# Mus musculus Phosphatidylinositol 5-phosphate 4-kinase type-2 beta (Pip4k2b)

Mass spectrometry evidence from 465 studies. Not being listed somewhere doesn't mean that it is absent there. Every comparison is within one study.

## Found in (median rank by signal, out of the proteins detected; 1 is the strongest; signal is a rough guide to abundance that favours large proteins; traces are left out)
* midbrain; #410 of 5100 (1 study)
* cultured hippocampal neurons; #540 of 4400 (1 study)
* striatum; #570 of 4700 (11 studies, middle half 490 to 910)
* thalamus; #730 of 5200 (2 studies, 720 to 740)
* forebrain; #720 of 4700 (2 studies, 510 to 930)
* frontal cortex; #700 of 4200 (3 studies, 520 to 700)
* corpus callosum; #770 of 5100 (2 studies, 760 to 790)
* cerebral cortex; #740 of 4400 (16 studies, middle half 640 to 890)
* primary neurons; #1200 of 9200 (1 study)
* splenic red pulp macrophages; #990 of 6400 (1 study)
* hippocampus; #810 of 4200 (43 studies, middle half 690 to 1000)
* cortex; #810 of 4200 (3 studies, 730 to 3000)
* olfactory bulb; #770 of 3600 (3 studies, 530 to 1200)
* forebrain excitatory neurons; #890 of 4700 (1 study)
* dentate gyrus; #850 of 3800 (2 studies, 550 to 1100)
* ventral tegmental area; #790 of 3200 (1 study)
* brain; #950 of 4400 (46 studies, middle half 720 to 1200)
* prefrontal cortex; #1100 of 5600 (4 studies, 430 to 1800)
* spinal cord stem cell cultures; #1100 of 4900 (1 study)
* MIN6 cells; #1400 of 8300 (1 study)
* motor cortex; #700 of 2100 (1 study)
* hippocampal neurons; #1300 of 7300 (2 studies, 780 to 1900)
* ML-1 cells; #1300 of 7000 (1 study)
* diaphragm; #1300 of 6100 (1 study)
* caudate putamen; #630 of 1500 (1 study)
* hippocampal CA pyramidal cell layer; #1000 of 3800 (1 study)
* neural retina; #1300 of 6200 (2 studies, 1100 to 1600)
* thymus; #1500 of 7800 (3 studies, 1300 to 2100)
* mixed forebrain culture; #1000 of 3300 (1 study)
* brainstem; #1200 of 5000 (2 studies)
* cortico-hippocampal neurons; #1100 of 3800 (1 study)
* hypothalamus; #1100 of 3900 (9 studies, middle half 860 to 1100)
* cortical neurons; #1300 of 5200 (8 studies, middle half 1100 to 1400)
* naive CD8+ T cells; #1200 of 4700 (2 studies, 630 to 1800)
* kidney glomerulus; #1700 of 8800 (1 study)
* ventral mesencephalon; #690 of 1500 (1 study)
* dentate gyrus granule cell layer; #1100 of 3700 (1 study)
* medial forebrain bundle; #720 of 1500 (1 study)
* hematopoietic progenitor cells; #1500 of 6600 (1 study)
* marginal zone B cells; #1300 of 4900 (1 study)
* splenic marginal zone B cells; #1300 of 4900 (1 study)
* spinal cord neural stem cells; #1400 of 5400 (1 study)
* cerebellum; #1300 of 4800 (10 studies, middle half 970 to 1800)
* cortical neurons (Mus musculus with West Nile virus); #1300 of 4800 (1 study)
* muscle; #1200 of 3500 (2 studies, 870 to 1500)
* spleen B cells; #1600 of 5900 (2 studies, 1500 to 1700)
* activated CD4+ T cells; #1400 of 4600 (2 studies, 1100 to 1700)
* lymph node T cells; #1700 of 7000 (1 study)
* nucleus accumbens; #840 of 1700 (4 studies, 660 to 1300)
* induced regulatory T cells; #1300 of 3800 (1 study)
* retina; #1400 of 4500 (12 studies, middle half 1200 to 1700)
* medial prefrontal cortex; #1000 of 2400 (1 study)
* cortical cultures (Mus musculus with Human alphaherpesvirus 1); #1400 of 4100 (1 study)
* embryonic cerebral cortex; #1700 of 6200 (2 studies, 1500 to 1800)
* brain endothelial cells; #1400 of 4300 (5 studies, 1100 to 2000)
* naive CD4+ T cells; #1400 of 4200 (2 studies, 1300 to 1500)
* liver sinusoidal endothelial cells; #1700 of 6500 (1 study)
* cortical cultures; #1400 of 4200 (1 study)
* natural killer cells; #1500 of 4600 (2 studies, 1300 to 1700)
* bone marrow neutrophils; #1500 of 4200 (1 study)
* spermatogonia; #1700 of 5900 (2 studies, 1600 to 1900)
* spinal cord; #1300 of 3400 (4 studies, 1300 to 1500)
* reticulocytes; #1000 of 1900 (1 study)
* Th2 cells; #2000 of 7200 (2 studies, 1500 to 2400)
* B cells; #1800 of 6000 (3 studies, 1600 to 2400)
* quadriceps muscle; #1600 of 4700 (2 studies, 1000 to 2200)
* Th17 cells; #1900 of 6000 (1 study)
* microglia; #1900 of 6100 (8 studies, middle half 1000 to 2000)
* dorsal root ganglion; #2200 of 7900 (3 studies, 920 to 2500)
* preMegE bone marrow progenitors; #1600 of 4200 (1 study)
* peritoneal macrophages; #2100 of 6800 (1 study)
* lung neutrophils; #1600 of 4200 (1 study)
* Purkinje cells; #1300 of 2600 (1 study)
* cortical astrocytes; #2100 of 6500 (1 study)
* sciatic nerve; #2100 of 6400 (5 studies, 1700 to 2600)
* podocytes; #2300 of 7400 (1 study)
* glomeruli; #2600 of 9700 (1 study)
* tenocytes; #2100 of 6200 (1 study)
* γδT17 cells; #2100 of 6100 (1 study)
* CD8+ T cells; #2200 of 6800 (9 studies, middle half 2000 to 3400)
* cultured microglia; #2300 of 7000 (1 study)
* pericytes; #2000 of 5000 (1 study)
* preCFU-E bone marrow progenitors; #1900 of 4400 (1 study)
* macrophages; #2100 of 5500 (2 studies, 1800 to 2400)
* blood progenitor cells; #2600 of 8300 (1 study)
* hippocampal slice culture; #1200 of 1800 (1 study)
* triceps brachii muscle; #1300 of 2000 (1 study)
* neocortex; #2100 of 5100 (1 study)
* bone marrow-derived macrophages; #2300 of 6300 (6 studies, 670 to 4400)
* skin fibroblasts; #2100 of 5400 (1 study)
* soleus muscle; #2100 of 5000 (3 studies, 1800 to 2600)
* lung fibroblasts; #2500 of 7100 (1 study)
* spinal cord macrophages; #2700 of 8400 (1 study)
* spleen; #2400 of 6600 (11 studies, middle half 2200 to 3200)
* Ba/F3 cells; #2200 of 5300 (2 studies, 2000 to 2400)
* somites; #2600 of 7500 (1 study)
* bEnd.3 cells; #2300 of 5300 (2 studies, 1700 to 2800)
* heart left ventricle; #2200 of 5000 (3 studies, 2100 to 2800)
* cytotoxic T cells; #2500 of 6600 (3 studies, 2300 to 4500)
* tibialis anterior muscle; #1700 of 2800 (1 study)
* MutuDC cells; #2500 of 6400 (1 study)
* synovial fluid cells; #1800 of 3100 (1 study)
* IMG microglial cells; #2800 of 7700 (2 studies, 1800 to 3800)
* circle of Willis; #2000 of 4000 (1 study)
* CD4+ T cells; #2600 of 6600 (8 studies, middle half 2200 to 3000)
* E0771 cells; #2500 of 6000 (1 study)
* neural progenitor cells; #2200 of 4600 (2 studies, 1500 to 2900)
* gastrocnemius muscle; #2100 of 4100 (3 studies, 1500 to 2300)
* peritoneal mast cells; #2200 of 4700 (1 study)
* LLC cells; #2400 of 5500 (1 study)
* tendon; #2000 of 3600 (1 study)
* immortalized bone marrow-derived macrophages; #2300 of 5100 (3 studies, 1900 to 3700)
* T cells; #2600 of 6100 (3 studies, 2300 to 3700)
* peripheral nerve; #1800 of 2900 (1 study)
* bone marrow pro/pre-B cells; #2200 of 4200 (1 study)
* preosteoclasts; #2500 of 5600 (1 study)
* anterior presomitic mesoderm; #2900 of 7500 (1 study)
* BMA3.1A7 cells; #2500 of 5500 (1 study)
* leukemia stem cells; #2600 of 6100 (2 studies, 2400 to 2900)
* rectus femoris muscle; #1800 of 2700 (1 study)
* posterior presomitic mesoderm; #2900 of 7400 (1 study)
* RAW264.7 cells (Mus musculus with Streptococcus suis); #1800 of 2800 (1 study)
* neuroblastoma tumor; #3100 of 8200 (2 studies, 2400 to 3800)
* peritoneal exudate cells; #2400 of 4700 (1 study)
* gastruloids; #2500 of 5000 (1 study)
* pre-B cells; #1900 of 3000 (2 studies, 1900 to 2000)
* skeletal muscle; #2200 of 3800 (9 studies, middle half 2000 to 2400)
* osteoclasts; #2100 of 3400 (1 study)
* spermatocytes; #3000 of 7000 (1 study)
* cortical GFP-negative cells; #2300 of 3900 (2 studies, 2100 to 2400)
* bone marrow monocytes; #2300 of 4100 (1 study)
* fetal liver HSPCs; #2300 of 3800 (1 study)
* MH22a cells; #3000 of 6300 (1 study)
* bone marrow; #3000 of 6200 (3 studies, 1200 to 3500)
* lung; #3100 of 7000 (9 studies, middle half 2500 to 3500)
* iKras PDAC cells; #2700 of 5100 (1 study)
* neural stem cells; #2400 of 4000 (3 studies, 2200 to 2700)
* left atrium; #2800 of 5500 (1 study)
* astrocytes; #3100 of 6800 (2 studies, 1900 to 4400)
* pluripotent stem cells; #3200 of 7000 (1 study)
* activated B cells; #3400 of 7800 (2 studies, 3300 to 3400)
* Hoxb8-derived neutrophils; #2400 of 3900 (1 study)
* fibroblasts; #3100 of 6400 (2 studies, 2900 to 3200)
* N9 microglia; #3100 of 6300 (1 study)
* mast cells; #3200 of 6600 (1 study)
* embryonic stem cells; #2800 of 5300 (20 studies, middle half 2600 to 3100)
* muscle-tendon junction; #2300 of 3400 (1 study)
* ovary; #3300 of 6900 (2 studies, 2800 to 3700)
* lung tumor; #3000 of 5500 (1 study)
* RAW264.7 cells; #3200 of 6200 (1 study)
* glomerulus; #3100 of 6100 (3 studies, 2700 to 4000)
* liver; #3200 of 6300 (30 studies, middle half 2600 to 3700)
* Hoxb8 progenitor cells; #2800 of 4800 (1 study)
* embryonic fibroblasts; #3400 of 6700 (15 studies, middle half 2200 to 3700)
* liver endothelial cells; #2600 of 4100 (1 study)
* right ventricle; #2900 of 5000 (2 studies, 2700 to 3200)
* Hepa 1-6 cells; #3200 of 6100 (2 studies, 2800 to 3700)
* visceral adipose tissue; #3900 of 8700 (1 study)
* cardiomyocytes; #3200 of 5800 (2 studies, 2500 to 3800)
* B16 cells; #3100 of 5600 (1 study)
* retinal progenitor cells; #2900 of 4700 (1 study)
* thoracic aorta; #3800 of 7900 (1 study)
* epididymal white adipose tissue; #3100 of 5500 (2 studies, 2400 to 3900)
* AML cells; #3200 of 5600 (1 study)
* head; #3300 of 5800 (1 study)
* right atrium; #3200 of 5500 (2 studies, 2800 to 3600)
* nucleus pulposus; #2800 of 4300 (1 study)
* NSC-34 cells; #3500 of 6300 (1 study)
* CLU177 cells; #2800 of 4100 (1 study)
* calvarial osteoblasts; #3100 of 4800 (1 study)
* subcutaneous adipose tissue; #4100 of 8700 (1 study)
* muscle stem cells; #3400 of 5900 (2 studies, 2600 to 4200)
* primary myoblasts; #3400 of 6000 (1 study)
* testis; #4000 of 7800 (4 studies, 3700 to 4900)
* heart; #3200 of 5200 (10 studies, middle half 2800 to 3700)
* left ventricle; #3200 of 4900 (3 studies, 2900 to 3600)
* brown adipose tissue; #3500 of 6100 (2 studies, 2800 to 4300)
* stomach; #4000 of 7700 (2 studies, 3700 to 4300)
* J774A.1 cells; #3500 of 5900 (1 study)
* BV-2 cells; #3800 of 7100 (2 studies, 3800 to 3900)
* NIH-3T3 cells; #3800 of 6800 (3 studies, 3700 to 4500)
* mIMCD-3 cells; #3300 of 5100 (2 studies, 3000 to 3600)
* colon; #4400 of 8800 (3 studies, 4000 to 4800)
* activated splenocytes; #3300 of 5000 (1 study)
* femur; #3700 of 6200 (1 study)
* subcutaneous white adipose tissue; #3700 of 6100 (3 studies, 3600 to 5500)
* gonadal adipose tissue; #3800 of 6400 (1 study)
* intestine; #4400 of 8000 (1 study)
* pancreatic cancer cells; #4100 of 7100 (1 study)
* hepatocytes; #4300 of 7700 (2 studies, 4000 to 4600)
* hepatoma cells; #4600 of 8600 (1 study)
* kidney; #4100 of 6700 (8 studies, middle half 3800 to 4500)
* gonadal white adipocytes; #4300 of 7600 (1 study)
* pancreas; #4500 of 7900 (1 study)
* LM3 cells; #3800 of 5800 (1 study)
* embryo; #3900 of 5700 (1 study)
* embryo head; #4500 of 7400 (1 study)
* large intestine; #4500 of 7300 (1 study)
* forearm bone; #4200 of 6400 (1 study)
* pancreatic islets; #4600 of 7200 (4 studies, 2700 to 5300)
* B16-F10 cells; #4800 of 7400 (1 study)
* kidney tubules; #4600 of 6600 (1 study)
* paw skin; #4700 of 6900 (2 studies, 4200 to 5200)
* C2C12 cells; #5000 of 7200 (1 study)

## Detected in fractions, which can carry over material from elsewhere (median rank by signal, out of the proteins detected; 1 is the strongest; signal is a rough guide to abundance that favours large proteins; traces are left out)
* cortical neuron neurites, neurites; #500 of 4500 (1 study)
* brain, synaptoneurosomes; #490 of 4300 (1 study)
* hippocampus, cytosol; #700 of 7800 (1 study)
* cerebral cortex, cytosol; #800 of 8200 (1 study)
* cerebral cortex, synaptosomes; #890 of 8100 (1 study)
* cortical neuron soma, soma; #780 of 5800 (1 study)
* MC3T3-E1 cells, matrix vesicles; #410 of 1600 (1 study)
* striatum, synaptosomes; #990 of 7800 (1 study)
* frontal cortex, synaptosomes; #670 of 3000 (1 study)
* cerebral cortex, synaptoneurosomes; #920 of 5500 (2 studies, 600 to 1200)
* hippocampus, synaptosomes; #940 of 5000 (3 studies, 790 to 1100)
* synaptosomes; #740 of 3000 (1 study)
* striatum, synaptic membranes; #870 of 3000 (1 study)
* inferior colliculus, synaptosome-enriched P2 fraction; #1100 of 4700 (1 study)
* brain, extracellular vesicles; #1000 of 3700 (1 study)

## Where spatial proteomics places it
* actin cytoskeleton; E14TG2a cells
* cytoplasm; liver

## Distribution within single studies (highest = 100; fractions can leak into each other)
* telencephalon 100, cerebellum 81, spleen 68, lung 53, down to liver 37
* brain 100, liver 65, kidney 24
* microglia 100, cultured microglia 64, BV-2 cells 22
* brain 100, liver 27, kidney 22
* brain 100, skeletal muscle 42, heart 28, bone marrow 22, down to kidney 12
* dorsal spinal cord 100, sciatic nerve 45, dorsal root ganglion 42, paw skin 14
* fractions of neural stem cells: cytosol 100, whole 70, nucleus 38
* fractions of 4T1 cells: motile vesicles 100, small extracellular vesicles 80, blebbisomes 58, large extracellular vesicles 43, down to 2800 g pellet 17

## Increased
* rapamycin vs no rapamycin, both with anti-IgM + anti-CD40 + IL-4, in primary B cells from mouse lymph nodes, activated in culture: 1.5x (n=3)
* LPS plus dexamethasone vs LPS alone (24 h), in bone marrow-derived macrophages differentiated in vitro with M-CSF from C57BL/6J mice: 1.6x (n=4)
* 2iL to serum/LIF for 1 day vs 2iL, in mouse E14Tg2a embryonic stem cells: 1.7x (n=3)
* E15.5 vs E14, in neocortex lysate of CD-1 mice: 2x (n=3)
* early diplotene vs late pachytene spermatocytes, in sorted male germ cells from mouse testis: 1.8x (n=3)
* 4 weeks vs 1 week of age, in spleen of C57BL/6J mice: 1.8x (n=10)

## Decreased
* LPS + IL-4 stimulation vs naive, in primary B cells from mouse lymph nodes, activated in culture: 2.8x (n=3)
* activated vs naive, in primary B cells from mouse lymph nodes: 3x (n=3)
* LPS and IL-4 (24 h) vs naive, in CD19+ B cells sorted from lymph nodes of adult C57BL/6 mice: 1.8x (n=3)
* anti-CD40 + IL-4 (40 h) vs naive, in B cells purified from lymph nodes of adult C57BL/6 mice: 2.8x (n=3)
* anti-IgM (40 h) vs naive, in B cells purified from lymph nodes of adult C57BL/6 mice: 1.9x (n=3)
* anti-IgM + anti-CD40 (40 h) vs naive, in B cells purified from lymph nodes of adult C57BL/6 mice: 2.3x (n=3)
* anti-IgM + anti-CD40 + IL-4 (40 h) vs naive, in B cells purified from lymph nodes of adult C57BL/6 mice: 3.3x (n=3)
* anti-IgM + IL-4 (40 h) vs naive, in B cells purified from lymph nodes of adult C57BL/6 mice: 3.6x (n=3)
* Candida albicans infection (5 days) vs PBS injection, in flow-sorted bone marrow neutrophils of adult mice: 1.6x (n=3)
* sorafenib vs DMSO, in C2C12 mouse myotubes: 1.8x (n=3)
* CD3/CD28 stimulation for 48 h vs not stimulated, Foxk1 knockout, in CD8+ T cells from wild-type mice: 1.7x (n=4)
* high-fat diet-induced obesity vs chow-fed control, in inguinal white adipose tissue of adult male C57BL/6J mice: 2.6x (n=5)
* IgE and IL-33 vs untreated, in cultured primary mouse mast cells: 1.6x (n=4)
* IL-4 and IL-33 vs untreated, in cultured primary mouse mast cells: 2x (n=4)
* IgE, IL-4 and IL-33 vs untreated, in cultured primary mouse mast cells: 1.9x (n=4)
* day 21 vs day 7 of osteogenic differentiation, in matrix vesicles isolated from extracellular matrix of MC3T3-E1 mouse osteoblast cultures: 1.7x (n=3)
* APP NL-G-F knock-in vs wild type, 12 months old, in CD11b-positive microglia isolated from cerebrum of mice: 2.3x (n=3)
* postnatal day 5 vs day 2, in oocytes isolated from mouse ovaries: 3.3x (n=6)
* Mfn2 knockout vs control, at 8 weeks, in YFP-high sorted Purkinje neurons of mice: 1.7x (n=3)
* zygotene vs leptotene spermatocytes, in sorted male germ cells from mouse testis: 3.9x (n=3)

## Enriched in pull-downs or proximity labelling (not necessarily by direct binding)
* FLAG-C18ORF25 pull-down vs FLAG-GFP alone, basal state, in anti-FLAG pull-downs from mouse C2C12 myotubes expressing FLAG-C18ORF25 vs anti-FLAG pull-downs from mouse C2C12 myotubes expressing FLAG-GFP: 11x (n=4)

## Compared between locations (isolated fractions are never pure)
* MoVes vs large EVs, in extracellular vesicles from mouse 4T1 breast cancer cells: 1.9x higher (n=3)
* brain capillary fraction vs whole brain lysate, in Mus musculus: 3.1x lower (n=4)
* isolated brain endothelial cells vs full brain tissue, in Mus musculus: 2.5x lower (n=4)
* cerebellum vs frontal cortex, in Mus musculus: 1.9x lower (n=8)
* dorsal spinal cord vs dorsal root ganglia, in Mus musculus: 2.4x higher (n=6)
* kidney vs brain, in Mus musculus: 4.3x lower (n=2)
* kidney vs brain, in Mus musculus: 4.6x lower (n=2)
* liver vs brain, in Mus musculus: 1.5x lower (n=2)
* liver vs brain, in Mus musculus: 3.7x lower (n=2)
* lung vs liver, ZT7, in Mus musculus nuclear extract: 1.7x higher (n=3)
* nucleus vs whole cell input, in mouse neural stem cells: 1.8x lower (n=4)
* nucleus vs cytosol, in mouse neural stem cells: 2.7x lower (n=4)
* TIS vs parental cell lysate, in Mus musculus T-cell blasts: 6.5x higher (n=3)

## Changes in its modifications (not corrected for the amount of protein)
* S326 phosphorylation (Q80XI4): insulin (100 nM, 10 min) vs no insulin, in MPQ-treated cells, in mouse 3T3-L1 adipocytes differentiated in culture: quantified only in MPQ insulin (n=4)
* S326 phosphorylation (Q80XI4): dexamethasone vs untreated, both insulin-stimulated, in mouse 3T3-L1 adipocytes differentiated in culture: 2.7x lower (n=4)
* S326 phosphorylation (Q80XI4): MEK inhibitor vs DMSO, in mouse Ba/F3 pro-B cells expressing JAK2 V617F: 2.9x lower (n=4)
* S326 phosphorylation (Q80XI4): 450 mOsm/l medium vs 350 mOsm/l control, both at 37 °C, in quiescent primary lung fibroblasts from mice, grown to confluence in culture: 1.6x higher (n=2)
* Y320 phosphorylation (Q80XI4): insulin (100 nM, 10 min) vs no insulin, in control cells, in mouse 3T3-L1 adipocytes differentiated in culture: 3.1x higher (n=6)
* Y320 phosphorylation (Q80XI4): chronic insulin vs untreated, both insulin-stimulated, in mouse 3T3-L1 adipocytes differentiated in culture: 2.5x lower (n=4)
* Y320 phosphorylation (Q80XI4): dexamethasone vs untreated, both insulin-stimulated, in mouse 3T3-L1 adipocytes differentiated in culture: 2.1x lower (n=4)
* Y320 phosphorylation (Q80XI4): TNF vs untreated, both insulin-stimulated, in mouse 3T3-L1 adipocytes differentiated in culture: 1.7x lower (n=4)